== Plasmodium falciparum PF3D7_0807600 Uncharacterized protein ==

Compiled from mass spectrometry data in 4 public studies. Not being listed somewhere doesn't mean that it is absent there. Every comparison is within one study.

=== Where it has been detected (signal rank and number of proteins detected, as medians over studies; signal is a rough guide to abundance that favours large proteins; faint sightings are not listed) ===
  gametocytes | #570 of 4300 (1 study)
  asexual blood stage (Plasmodium falciparum with Homo sapiens) | #730 of 5900 (1 study)
  cultured cells | #790 of 3800 (2 studies, 570 to 1000)
  cultured cells (Plasmodium falciparum with Homo sapiens) | #830 of 2500 (1 study)